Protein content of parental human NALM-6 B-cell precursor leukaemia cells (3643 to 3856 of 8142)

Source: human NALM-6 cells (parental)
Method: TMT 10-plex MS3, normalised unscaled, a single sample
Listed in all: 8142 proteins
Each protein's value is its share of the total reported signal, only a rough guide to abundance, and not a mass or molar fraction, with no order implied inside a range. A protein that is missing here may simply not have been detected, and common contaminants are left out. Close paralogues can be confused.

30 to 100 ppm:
Gene	Accession	Protein name
AAMP	Q13685	Angio-associated migratory cell protein
ABRAXAS1	Q6UWZ7	BRCA1-A complex subunit Abraxas 1
ACTR1B	P42025	Beta-centractin
ADGRE5	P48960	Adhesion G protein-coupled receptor E5
AFTPH	Q6ULP2	Aftiphilin
AGPAT5	Q9NUQ2	1-acyl-sn-glycerol-3-phosphate acyltransferase epsilon
AGTPBP1	Q9UPW5	Cytosolic carboxypeptidase 1
ALKBH5	Q6P6C2	RNA demethylase ALKBH5
AMOTL1	Q8IY63	Angiomotin-like protein 1
ANKRD44	Q8N8A2	Serine/threonine-protein phosphatase 6 regulatory ankyrin repeat subunit B
AP2S1	P53680	AP-2 complex subunit sigma
APOE	P02649	Apolipoprotein E
APOL3	O95236	Apolipoprotein L3
ARAF	P10398	Serine/threonine-protein kinase A-Raf
ARL6IP5	O75915	PRA1 family protein 3
ATP6V0A2	Q9Y487	V-type proton ATPase 116 kDa subunit a 2
BCAS3	Q9H6U6	BCAS3 microtubule associated cell migration factor
BEND3	Q5T5X7	BEN domain-containing protein 3
BRD1	O95696	Bromodomain-containing protein 1
BRD9	Q9H8M2	Bromodomain-containing protein 9
BROX	Q5VW32	BRO1 domain-containing protein BROX
CAPN2	P17655	Calpain-2 catalytic subunit
CARS2	Q9HA77	Probable cysteine--tRNA ligase, mitochondrial
CASC3	O15234	Protein CASC3
CASP1	P29466	Caspase-1
CBR4	Q8N4T8	3-oxoacyl-[acyl-carrier-protein] reductase
CDK5RAP1	Q96SZ6	Mitochondrial tRNA methylthiotransferase CDK5RAP1
CGAS	Q8N884	Cyclic GMP-AMP synthase
CHD6	Q8TD26	Chromodomain-helicase-DNA-binding protein 6
COASY	Q13057	Bifunctional coenzyme A synthase
COPS7B	Q9H9Q2	COP9 signalosome complex subunit 7b
COPS8	Q99627	COP9 signalosome complex subunit 8
COX15	Q7KZN9	Heme A synthase COX15
COX7A2	P14406	Cytochrome c oxidase subunit 7A2, mitochondrial
CRACR2A	Q9BSW2	EF-hand calcium-binding domain-containing protein 4B
CRBN	Q96SW2	Protein cereblon
CRTAP	O75718	Cartilage-associated protein
CTSC	P53634	Dipeptidyl peptidase 1
CYB5R1	Q9UHQ9	NADH-cytochrome b5 reductase 1
DCTN4	Q9UJW0	Dynactin subunit 4
DCTPP1	Q9H773	dCTP pyrophosphatase 1
DDX3Y	O15523	ATP-dependent RNA helicase DDX3Y
DHCR7	Q9UBM7	7-dehydrocholesterol reductase
DLGAP4	Q9Y2H0	Disks large-associated protein 4
DOCK8	Q8NF50	Dedicator of cytokinesis protein 8
DR1	Q01658	Protein Dr1
DTL	Q9NZJ0	Denticleless protein homolog
DUS2	Q9NX74	tRNA-dihydrouridine(20) synthase [NAD(P)+]-like
DUSP3	P51452	Dual specificity protein phosphatase 3
ENDOD1	O94919	Endonuclease domain-containing 1 protein
ETHE1	O95571	Persulfide dioxygenase ETHE1, mitochondrial
EYA3	Q99504	Protein phosphatase EYA3
FAM76A	Q8TAV0	Protein FAM76A
FCHO1	O14526	F-BAR domain only protein 1
FOXK2	Q01167	Forkhead box protein K2
GCFC2	P16383	Intron Large complex component GCFC2
GIGYF1	O75420	GRB10-interacting GYF protein 1
GINS4	Q9BRT9	DNA replication complex GINS protein SLD5
GOLGA5	Q8TBA6	Golgin subfamily A member 5
GPALPP1	Q8IXQ4	GPALPP motifs-containing protein 1
GPAT4	Q86UL3	Glycerol-3-phosphate acyltransferase 4
GPATCH1	Q9BRR8	G patch domain-containing protein 1
GTF2H2	Q13888	General transcription factor IIH subunit 2
GTPBP10	A4D1E9	GTP-binding protein 10
GTSE1	Q9NYZ3	G2 and S phase-expressed protein 1
HDGFL3	Q9Y3E1	Hepatoma-derived growth factor-related protein 3
HDHD2	Q9H0R4	Haloacid dehalogenase-like hydrolase domain-containing protein 2
HINT1	P49773	Adenosine 5'-monophosphoramidase HINT1
HINT2	Q9BX68	Adenosine 5'-monophosphoramidase HINT2
HJURP	Q8NCD3	Holliday junction recognition protein
HMG20A	Q9NP66	High mobility group protein 20A
HPS3	Q969F9	BLOC-2 complex member HPS3
HS1BP3	Q53T59	HCLS1-binding protein 3
HSPB11	GENCDS_ENST00000194214.9	heat shock protein family B (small) member 11
IMP4	Q96G21	U3 small nucleolar ribonucleoprotein protein IMP4
INTS9	Q9NV88	Integrator complex subunit 9
IPCEF1	Q8WWN9	Interactor protein for cytohesin exchange factors 1
IQSEC1	Q6DN90	IQ motif and SEC7 domain-containing protein 1
IRF2BPL	Q9H1B7	Probable E3 ubiquitin-protein ligase IRF2BPL
ISG20L2	Q9H9L3	Interferon-stimulated 20 kDa exonuclease-like 2
ITSN1	Q15811	Intersectin-1
JUP	P14923	Junction plakoglobin
KANSL3	Q9P2N6	KAT8 regulatory NSL complex subunit 3
KATNB1	Q9BVA0	Katanin p80 WD40 repeat-containing subunit B1
KBTBD11	O94819	Kelch repeat and BTB domain-containing protein 11
KLHL7	Q8IXQ5	Kelch-like protein 7
LAMTOR5	O43504	Ragulator complex protein LAMTOR5
LDB1	Q86U70	LIM domain-binding protein 1
LMAN2L	Q9H0V9	VIP36-like protein
LONP2	Q86WA8	Lon protease homolog 2, peroxisomal
LPCAT1	Q8NF37	Lysophosphatidylcholine acyltransferase 1
LPP	Q93052	Lipoma-preferred partner
MACO1	Q8N5G2	Macoilin
MAP2K4	P45985	Dual specificity mitogen-activated protein kinase kinase 4
MAP2K7	O14733	Dual specificity mitogen-activated protein kinase kinase 7
MAPK3	P27361	Mitogen-activated protein kinase 3
MED15	Q96RN5	Mediator of RNA polymerase II transcription subunit 15
METTL17	Q9H7H0	Ribosome assembly protein METTL17, mitochondrial
METTL2B	Q6P1Q9	tRNA N(3)-cytidine methyltransferase METTL2B
MICALL1	Q8N3F8	MICAL-like protein 1
MIEN1	Q9BRT3	Migration and invasion enhancer 1
MIS18A	Q9NYP9	Protein Mis18-alpha
MLKL	Q8NB16	Mixed lineage kinase domain-like protein
MND1	Q9BWT6	Meiotic nuclear division protein 1 homolog
MOB4	Q9Y3A3	MOB-like protein phocein
MPHOSPH6	Q99547	M-phase phosphoprotein 6
MRPL22	Q9NWU5	Large ribosomal subunit protein uL22m
MRPL40	Q9NQ50	Large ribosomal subunit protein mL40
MRPL9	Q9BYD2	Large ribosomal subunit protein bL9m
MRPS10	P82664	Small ribosomal subunit protein uS10m
MRPS2	Q9Y399	Small ribosomal subunit protein uS2m
MRRF	Q96E11	Ribosome-recycling factor, mitochondrial
MTCL1	Q9Y4B5	Microtubule cross-linking factor 1
MYBL2	P10244	Myb-related protein B
MYSM1	Q5VVJ2	Deubiquitinase MYSM1
NAA40	Q86UY6	N-alpha-acetyltransferase 40
NADSYN1	Q6IA69	Glutamine-dependent NAD(+) synthetase
NCDN	Q9UBB6	Neurochondrin
NCOA3	Q9Y6Q9	Nuclear receptor coactivator 3
NDUFA13	Q9P0J0	NADH dehydrogenase [ubiquinone] 1 alpha subcomplex subunit 13
NEO1	Q92859	Neogenin
NIF3L1	Q9GZT8	NIF3-like protein 1
NPC2	P61916	NPC intracellular cholesterol transporter 2
NPM3	O75607	Nucleoplasmin-3
NUDT9	Q9BW91	ADP-ribose pyrophosphatase, mitochondrial
NUP35	Q8NFH5	Nucleoporin NUP35
ORC1	Q13415	Origin recognition complex subunit 1
OSBPL1A	Q9BXW6	Oxysterol-binding protein-related protein 1
OSTF1	Q92882	Osteoclast-stimulating factor 1
P3H1	Q32P28	Prolyl 3-hydroxylase 1
PAIP1	Q9H074	Polyadenylate-binding protein-interacting protein 1
PDCL3	Q9H2J4	Phosducin-like protein 3
PEF1	Q9UBV8	Peflin
PEX11B	O96011	Peroxisomal membrane protein 11B
PHF20	Q9BVI0	PHD finger protein 20
PHRF1	Q9P1Y6	PHD and RING finger domain-containing protein 1
PHYHD1	Q5SRE7	Phytanoyl-CoA dioxygenase domain-containing protein 1
PKP3	Q9Y446	Plakophilin-3
PNISR	Q8TF01	Arginine/serine-rich protein PNISR
PODXL	O00592	Podocalyxin
POFUT1	Q9H488	GDP-fucose protein O-fucosyltransferase 1
POLE2	P56282	DNA polymerase epsilon subunit 2
PPM1A	P35813	Protein phosphatase 1A
PPP6R2	O75170	Serine/threonine-protein phosphatase 6 regulatory subunit 2
PRDM10	Q9NQV6	PR domain zinc finger protein 10
PRDM2	Q13029	PR domain zinc finger protein 2
PREB	Q9HCU5	Guanine nucleotide-exchange factor SEC12
PRKAR2B	P31323	cAMP-dependent protein kinase type II-beta regulatory subunit
PRUNE1	Q86TP1	Exopolyphosphatase PRUNE1
PTDSS1	P48651	Phosphatidylserine synthase 1
PTPN12	Q05209	Tyrosine-protein phosphatase non-receptor type 12
PTPN2	P17706	Tyrosine-protein phosphatase non-receptor type 2
PURB	Q96QR8	Transcriptional regulator protein Pur-beta
PWWP2A	Q96N64	PWWP domain-containing protein 2A
RAB9A	P51151	Ras-related protein Rab-9A
RABGGTB	P53611	Geranylgeranyl transferase type-2 subunit beta
RALA	P11233	Ras-related protein Ral-A
RAPGEF2	Q9Y4G8	Rap guanine nucleotide exchange factor 2
RBM15B	Q8NDT2	Putative RNA-binding protein 15B
RBP1	P09455	Retinol-binding protein 1
RECQL5	O94762	ATP-dependent DNA helicase Q5
RFX1	P22670	MHC class II regulatory factor RFX1
RIOX2	Q8IUF8	Ribosomal oxygenase 2
RNASET2	O00584	Ribonuclease T2
RPL22L1	Q6P5R6	Ribosomal protein eL22-like
RPS15A	P62244	Small ribosomal subunit protein uS8
RPS26	P62854	Small ribosomal subunit protein eS26
RPS29	P62273	Small ribosomal subunit protein uS14
RTN3	O95197	Reticulon-3
RWDD1	Q9H446	RWD domain-containing protein 1
RXRB	P28702	Retinoic acid receptor RXR-beta
SAR1B	Q9Y6B6	Small COPII coat GTPase SAR1B
SCAI	Q8N9R8	Protein SCAI
SCRN3	Q0VDG4	Secernin-3
SEC24B	O95487	Protein transport protein Sec24B
SERF2	P84101	Small EDRK-rich factor 2
SKA1	Q96BD8	SKA complex subunit 1
SLC44A1	Q8WWI5	Choline transporter-like protein 1
SMARCAL1	Q9NZC9	SWI/SNF-related matrix-associated actin-dependent regulator of chromatin subfamily A-like protein 1
SNRPE	P62304	Small nuclear ribonucleoprotein E
SON	P18583	Protein SON
SP3	Q02447	Transcription factor Sp3
SSR4	P51571	Translocon-associated protein subunit delta
STK3	Q13188	Serine/threonine-protein kinase 3
STX8	Q9UNK0	Syntaxin-8
TAF4	O00268	Transcription initiation factor TFIID subunit 4
TCAF1	Q9Y4C2	TRPM8 channel-associated factor 1
TEFM	Q96QE5	Transcription elongation factor, mitochondrial
TEX264	Q9Y6I9	Testis-expressed protein 264
TMEM106B	Q9NUM4	Transmembrane protein 106B
TMEM109	Q9BVC6	Voltage-gated monoatomic cation channel TMEM109
TMEM30A	Q9NV96	Cell cycle control protein 50A
TOR1AIP2	GENCDS_ENST00000367612.7	torsin 1A interacting protein 2
TP53RK	Q96S44	EKC/KEOPS complex subunit TP53RK
TRIM11	Q96F44	E3 ubiquitin-protein ligase TRIM11
TRIM21	P19474	E3 ubiquitin-protein ligase TRIM21
TRIM32	Q13049	E3 ubiquitin-protein ligase TRIM32
TSC1	Q92574	Hamartin
TWISTNB	GENCDS_ENST00000222567.5	TWIST neighbor
TXNRD2	Q9NNW7	Thioredoxin reductase 2, mitochondrial
UBE2D2	P62837	Ubiquitin-conjugating enzyme E2 D2
UBE2S	Q16763	Ubiquitin-conjugating enzyme E2 S
UBN1	Q9NPG3	Ubinuclein-1
UBN2	Q6ZU65	Ubinuclein-2
UFC1	Q9Y3C8	Ubiquitin-fold modifier-conjugating enzyme 1
USE1	Q9NZ43	Vesicle transport protein USE1
USP22	Q9UPT9	Ubiquitin carboxyl-terminal hydrolase 22
WASHC1	A8K0Z3	WASH complex subunit 1
WDR37	Q9Y2I8	WD repeat-containing protein 37
WEE1	P30291	Wee1-like protein kinase
ZNF281	Q9Y2X9	Zinc finger protein 281
ZNF346	Q9UL40	Zinc finger protein 346
ZNF384	Q8TF68	Zinc finger protein 384
ZWINT	O95229	Outer kinetochore KNL1 complex subunit ZWINT